leuC, 3-isopropylmalate dehydratase large subunit in Bordetella pertussis

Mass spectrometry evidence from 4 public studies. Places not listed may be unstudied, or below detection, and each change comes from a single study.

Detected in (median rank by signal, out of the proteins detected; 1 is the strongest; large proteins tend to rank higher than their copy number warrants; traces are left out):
- cultured cells; rank 400 of 1500 (4 studies, 310 to 420)

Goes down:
- iron-depleted vs iron-replete medium, wild type [Bordetella pertussis Tohama I cultured in Steiner-Scholte medium]: 4.8-fold (n=4)
- iron-depleted vs iron-replete medium, hfq mutant [Bordetella pertussis Tohama I cultured in Steiner-Scholte medium]: 4.8-fold (n=4)